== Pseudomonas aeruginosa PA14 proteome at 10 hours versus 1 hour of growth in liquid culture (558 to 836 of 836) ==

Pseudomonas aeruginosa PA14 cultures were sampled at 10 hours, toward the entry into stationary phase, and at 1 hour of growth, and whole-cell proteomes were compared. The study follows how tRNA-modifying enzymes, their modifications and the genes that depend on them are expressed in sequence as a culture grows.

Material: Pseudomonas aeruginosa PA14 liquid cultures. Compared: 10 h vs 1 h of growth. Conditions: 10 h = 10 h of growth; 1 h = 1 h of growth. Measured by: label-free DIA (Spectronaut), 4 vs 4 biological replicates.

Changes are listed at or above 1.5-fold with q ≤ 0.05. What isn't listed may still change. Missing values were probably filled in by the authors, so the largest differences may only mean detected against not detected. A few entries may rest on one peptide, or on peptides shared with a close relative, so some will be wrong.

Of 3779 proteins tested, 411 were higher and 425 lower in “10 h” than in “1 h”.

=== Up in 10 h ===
PA14_09450: 1.7×; PA14_13170 (P-type Cu(2+) transporter): 1.7×; PA14_04810 (Aldehyde dehydrogenase): 1.7×; PA14_61530: 1.7×; PA14_53230 (Probable oxidoreductase): 1.7×; PA14_46520 (Lipoprotein): 1.7×; PA14_67450: 1.7×; PA14_32610: 1.7×; PA14_05220 (Cysteine synthase B): 1.7×; PA14_06870: 1.7×; PA14_40150 (Putative transcriptional regulator): 1.7×; PA14_49840: 1.7×; PA14_01960 (Putative RND efflux membrane fusion protein): 1.7×; PA14_53910: 1.7×.
PA14_58570: 1.7×; PA14_68640 (Retropepsin-like aspartic endopeptidase domain-containing protein): 1.7×; PA14_22660 (ABC-type transporter, periplasmic component): 1.7×; dppA5 (Probable di/tripeptide-binding protein 5): 1.7×; PA14_31540: 1.7×; PA14_41980 (Lipoprotein): 1.7×; PA14_17550 (AMP nucleosidase): 1.7×; PA14_41140 (Inner membrane ABC transporter permease protein YejB): 1.7×; PA14_20750 (Putative chemotaxis signal transduction protein): 1.7×; PA14_18630: 1.7×; PA14_14370 (Putative ABC-transporter ATP-binding component): 1.7×; PA14_13580 (Quaternary amine transport ATP-binding protein): 1.7×; PA14_02220 (Putative chemotaxis transducer): 1.7×; PA14_68630: 1.7×.
PA14_67520 (DUF3999 domain-containing protein): 1.7×; PA14_53070: 1.7×; PA14_21130 (Putative outer membrane lipoprotein): 1.7×; pchF (Pyochelin synthetase PchF): 1.7×; argB (Acetylglutamate kinase): 1.7×; PA14_06750: 1.7×; secB (Protein-export protein SecB): 1.7×; PA14_28830 (ATP-binding protein): 1.7×; PA14_61300 (Putative methyl-accepting chemotaxis protein (MCP)): 1.7×; PA14_14060 (Putative long-chain-fatty-acid-CoA ligase): 1.7×; PA14_40980 (Putative Enoyl-CoA hydratase): 1.7×; PA14_46820 (DUF899 domain-containing protein): 1.6×; PA14_36870 (Putative short-chain dehydrogenase): 1.6×; PA14_58650 (Putative methyl-accepting chemotaxis protein): 1.6×.
PA14_53480: 1.6×; PA14_30230: 1.6×; PA14_19310 (Putative transmembrane protein): 1.6×; PA14_29230 (Putative hydrolase): 1.6×; PA14_64470 (MOSC domain-containing protein): 1.6×; PA14_07030 (Putative cytochrome c): 1.6×; PA14_32410: 1.6×; PA14_31850 (Putative protease): 1.6×; PA14_48100: 1.6×; PA14_22830: 1.6×; csy2 (CRISPR-associated protein Csy2): 1.6×; PA14_34810: 1.6×; PA14_30430 (Thiosulfate sulfurtransferase): 1.6×; PA14_09230: 1.6×.
PA14_09810 (B3/B4 tRNA-binding domain-containing protein): 1.6×; PA14_56030 (Putative glycosyl transferase): 1.6×; PA14_07680: 1.6×; lap (Aminopeptidase): 1.6×; dppD (Di/tripeptide transport ATP-binding protein DppD): 1.6×; PA14_11810 (Putative aldehyde dehydrogenase): 1.6×; PA14_17570 (Putative metallo-beta-lactamase superfamily protein): 1.6×; PA14_58375 (Probable metallopeptidase): 1.6×; PA14_69070: 1.6×; PA14_36605 (Probable glycosyl hydrolase): 1.6×; PA14_20600 (DUF3313 domain-containing protein): 1.6×; PA14_27720 (Uncharacterized protein): 1.6×; PA14_37610: 1.6×; PA14_20530 (Uncharacterized protein): 1.6×.
PA14_23010: 1.6×; PA14_72970: 1.6×; PA14_42160 (Circularly permuted ATP-grasp type 2 domain-containing protein): 1.6×; PA14_01640 (Putative transcriptional regulator, LysR family): 1.6×; PA14_57710: 1.6×; csy3 (CRISPR-associated protein Csy3): 1.6×; PA14_34850 (Putative tRNA synthase): 1.6×; PA14_22680: 1.6×; PA14_62650 (DUF748 domain-containing protein): 1.6×; PA14_44420: 1.6×; PA14_19140: 1.6×; PA14_54620 (methylmalonate-semialdehyde dehydrogenase (CoA acylating)): 1.6×; PA14_26880 (Putative transcriptional regulator, LysR family): 1.6×; PA14_44100 (Uncharacterized protein): 1.6×.
PA14_67630 (Putative small-conductance mechanosensitive channel): 1.6×; PA14_37710: 1.6×; PA14_22460 (Putative hydrolase, alpha/beta fold family): 1.6×; PA14_01940 (Putative RND efflux membrane fusion protein): 1.6×; PA14_46920: 1.6×; PA14_56850 (Putative lipoprotein): 1.6×; PA14_62330: 1.6×; PA14_16840 (Putative lipoprotein): 1.6×; PA14_01620: 1.6×; PA14_40440 (Putative transcriptional regulator, LysR family): 1.6×; PA14_66640: 1.6×; PA14_63340 (Putative lipoprotein): 1.6×; PA14_44290: 1.6×; PA14_30200: 1.5×.
PA14_60950: 1.5×; csy1 (CRISPR-associated protein Csy1): 1.5×; astE (Succinylglutamate desuccinylase): 1.5×; PA14_64460: 1.5×; PA14_36490 (DUF2892 domain-containing protein): 1.5×; PA14_35890 (Putative aminotransferase): 1.5×; PA14_01550 (Putative lipoprotein): 1.5×; PA14_71740: 1.5×; uvrC (UvrABC system protein C): 1.5×; PA14_50560: 1.5×; PA14_69420: 1.5×; PA14_12670 (Possible nuclease or phosphatase): 1.5×; PA14_69090: 1.5×; PA14_54640 (Probable enoyl-CoA hydratase/isomerase): 1.5×.
PA14_69470: 1.5×; PA14_55980: 1.5×; PA14_63360 (Putative peroxiredoxin): 1.5×; PA14_71000 (Putative lycine betaine/L-proline ABC transporter, ATP-binding subunit): 1.5×; PA14_48780 (Putative O-methyltransferase): 1.5×; PA14_34330 (Putative transmembrane protein): 1.5×; PA14_26940 (CHAD domain-containing protein): 1.5×; PA14_14230 (Putative periplasmic transport protein): 1.5×; PA14_62420 (Putative zinc metallopeptidase): 1.5×; PA14_72770 (DUF3301 domain-containing protein): 1.5×; PA14_06120 (Putative glutathione S-transferase): 1.5×; PA14_68400: 1.5×; PA14_16390 (Putative glucose-methanol-choline oxidoreductase): 1.5×; PA14_23650: 1.5×.
PA14_46950: 1.5×; PA14_14280 (Putative transcriptional regulator, LysR family): 1.5×; PA14_22440: 1.5×; PA14_00250: 1.5×; PA14_02910 (Putative transcriptional regulator, IclR family): 1.5×; argA (Amino-acid acetyltransferase): 1.5×; PA14_60760 (CzcB-like barrel-sandwich hybrid domain-containing protein): 1.5×.

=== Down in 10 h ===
PA14_18010: 1.8×; PA14_04690 (Multidrug transporter): 1.8×; folD (Bifunctional protein FolD) [Q02KT7]: 1.8×; PA14_34640: 1.8×; atpG (ATP synthase gamma chain) [Q02DF3]: 1.8×; PA14_55480: 1.7×; PA14_38770 (Putative dipeptidyl aminopeptidase): 1.7×; PA14_21540: 1.7×; PA14_16510: 1.7×; PA14_71650: 1.7×; PA14_56520 (Amidase): 1.7×; PA14_63100 (D-lactate dehydrogenase (cytochrome)): 1.7×; rnfG (Ion-translocating oxidoreductase complex subunit G) [Q02QY2]: 1.7×; PA14_15350 (Putative integrase): 1.7×; PA14_11960 (Phosphatidic acid phosphatase type 2/haloperoxidase domain-containing protein): 1.7×; PA14_27220: 1.7×; trmD (tRNA (guanine-N(1)-)-methyltransferase) [Q02RL6]: 1.7×; PA14_17030: 1.7×; PA14_68460 (Uncharacterized protein): 1.7×; PA14_32400: 1.7×; PA14_46680: 1.7×; PA14_16110 (DUF3509 domain-containing protein): 1.7×; potA (Spermidine/putrescine import ATP-binding protein PotA) [Q02R79]: 1.7×; PA14_25800 (Putative transcriptional regulator, TetR family): 1.7×; obg (GTPase Obg) [Q02GB1]: 1.7×; PA14_64060: 1.7×.
PA14_52580: 1.7×; PA14_23810 (Putative aspartate-semialdehyde dehydrogenase): 1.7×; PA14_58720 (Pilus assembly protein): 1.7×; tig (Trigger factor) [Q02KU3]: 1.7×; accA (Acetyl-coenzyme A carboxylase carboxyl transferase subunit alpha) [Q02RB1]: 1.7×; dnaJ (Chaperone protein DnaJ) [Q02FR2]: 1.7×; dapE (Succinyl-diaminopimelate desuccinylase) [Q02IY2]: 1.7×; PA14_09050: 1.7×; PA14_01560: 1.7×; PA14_42550: 1.7×; kdsA (2-dehydro-3-deoxyphosphooctonate aldolase) [Q02RA8]: 1.7×; engB (Probable GTP-binding protein EngB) [Q02DL7]: 1.7×; PA14_08500 (Putative integral membrane protein): 1.7×; PA14_21210 (Phosphoethanolamine transferase EptA): 1.7×; PA14_00690 (Putative metallo-beta-lactamase): 1.7×; PA14_18610: 1.7×; PA14_15700 (Putative amino acid permease): 1.7×; PA14_26150 (Putative transcriptional regulator): 1.7×; PA14_47210: 1.7×; rplC (Large ribosomal subunit protein uL3) [Q02T80]: 1.6×; PA14_09890: 1.6×; PA14_24675 (S-adenosylmethionine-dependent methyltransferase domain-containing protein): 1.6×; PA14_62770: 1.6×; PA14_72340: 1.6×; lysS (Lysine--tRNA ligase) [Q02RH2]: 1.6×; PA14_51220 (Probable glycosyl transferase): 1.6×.
accD (Acetyl-coenzyme A carboxylase carboxyl transferase subunit beta) [Q02PS5]: 1.6×; PA14_28600 (DUF3509 domain-containing protein): 1.6×; PA14_22880 (Putative Fe-S protein): 1.6×; rpiA (Ribose-5-phosphate isomerase A) [Q02U86]: 1.6×; lipA (Lipoyl synthase) [Q02SG3]: 1.6×; cmoA (Carboxy-S-adenosyl-L-methionine synthase) [Q02HS7]: 1.6×; PA14_61250: 1.6×; PA14_56060: 1.6×; PA14_16950: 1.6×; PA14_31810: 1.6×; PA14_65080: 1.6×; PA14_42310: 1.6×; purA (Adenylosuccinate synthetase) [Q02F80]: 1.6×; PA14_42440: 1.6×; purH (Bifunctional purine biosynthesis protein PurH) [Q02FG6]: 1.6×; rlmH (Ribosomal RNA large subunit methyltransferase H) [Q02SH1]: 1.6×; PA14_11490 (TIGR02281 family clan AA aspartic protease): 1.6×; PA14_18810 (Haem-oxygenase-associated N-terminal helices domain-containing protein): 1.6×; PA14_27675 (Uncharacterized protein): 1.6×; PA14_49290 (TerC family protein): 1.6×; lpxA (Acyl-[acyl-carrier-protein]--UDP-N-acetylglucosamine O-acyltransferase) [Q02RB6]: 1.6×; PA14_19630: 1.6×; PA14_41220: 1.6×; PA14_67040 (Putative glutamine transport system permease protein GlnP): 1.6×; PA14_43940: 1.6×; PA14_24500: 1.6×.
PA14_67020 (Uncharacterized protein): 1.6×; PA14_12300 (Magnesium and cobalt efflux protein CorC): 1.6×; recX (Regulatory protein RecX) [Q02R88]: 1.6×; PA14_17980: 1.6×; PA14_42260: 1.6×; PA14_39210: 1.6×; PA14_16380 (Putative LysR-family transcriptional regulator): 1.6×; msrB (Peptide methionine sulfoxide reductase MsrB) [Q02NZ0]: 1.6×; PA14_25540: 1.6×; tuf1 (Elongation factor Tu) [Q02T82]: 1.6×; PA14_61960 (Uncharacterized protein): 1.6×; rplQ (Large ribosomal subunit protein bL17) [Q02T54]: 1.6×; PA14_42510: 1.6×; PA14_48500 (Putative transcriptional regulator): 1.6×; PA14_07800: 1.6×; purM (Phosphoribosylformylglycinamidine cyclo-ligase) [Q02IA6]: 1.6×; PA14_62430 (SecDF P1 head subdomain domain-containing protein): 1.6×; PA14_44020: 1.6×; PA14_29330 (Uncharacterized protein): 1.6×; PA14_29360: 1.6×; PA14_17260: 1.6×; PA14_53140 (EAL domain-containing protein): 1.6×; PA14_42610: 1.6×; queA (S-adenosylmethionine:tRNA ribosyltransferase-isomerase) [Q02RX8]: 1.6×; PA14_42250: 1.6×; PA14_62680 (CsbD-like domain-containing protein): 1.6×.
PA14_56660 (Probable xenobiotic reductase B): 1.6×; PA14_13560 (Putative fusaric acid resistance protein): 1.5×; miaB (tRNA-2-methylthio-N(6)-dimethylallyladenosine synthase) [Q02SE8]: 1.5×; PA14_57030 (Putative membrane protein): 1.5×; PA14_17170: 1.5×; thiI (tRNA sulfurtransferase) [Q02EP8]: 1.5×; PA14_45830 (Putative flagellar hook-length control protein FliK): 1.5×; PA14_18300 (UDP-glucose 6-dehydrogenase): 1.5×; PA14_52750: 1.5×; murA (UDP-N-acetylglucosamine 1-carboxyvinyltransferase) [Q02GZ1]: 1.5×; PA14_72220 (Amino acid abc transporter substrate-binding paat family protein): 1.5×; pheS (Phenylalanine--tRNA ligase alpha subunit) [Q02NN7]: 1.5×; PA14_66310: 1.5×; rlpA (Endolytic peptidoglycan transglycosylase RlpA) [A0A0H2ZFV1]: 1.5×; fmt (Methionyl-tRNA formyltransferase) [Q02V63]: 1.5×; PA14_44240 (Putative glutamine synthetase): 1.5×; cmoB (tRNA U34 carboxymethyltransferase) [Q02HS6]: 1.5×; rimM (Ribosome maturation factor RimM) [Q02RL7]: 1.5×; PA14_42950 (FHA domain-containing protein): 1.5×; PA14_23500: 1.5×; PA14_42670 (Putative membrane protein): 1.5×; PA14_60470: 1.5×; PA14_72880: 1.5×; PA14_61450 (Cupin fold metalloprotein WbuC cupin domain-containing protein): 1.5×; PA14_65130: 1.5×; PA14_42220 (cyclic-guanylate-specific phosphodiesterase): 1.5×.
PA14_37550 (Putative ring-hydroxylating dioxygenase small subunit): 1.5×; PA14_11420: 1.5×; PA14_41650: 1.5×; plsX (Phosphate acyltransferase) [Q02PD2]: 1.5×; groES (Co-chaperonin GroES) [Q02H54]: 1.5×; PA14_42020: 1.5×; argG (Argininosuccinate synthase) [Q02QZ6]: 1.5×; bioD (ATP-dependent dethiobiotin synthetase BioD) [Q02TR2]: 1.5×; PA14_11340: 1.5×; dnaK (Chaperone protein DnaK) [Q02FR1]: 1.5×; PA14_51270: 1.5×; PA14_16160 (DUF1449 family protein): 1.5×; PA14_52430: 1.5×; rsmC (Ribosomal RNA small subunit methyltransferase C) [Q02G49]: 1.5×; hslO (33 kDa chaperonin) [Q02EH1]: 1.5×; PA14_31440 (DUF4946 domain-containing protein): 1.5×.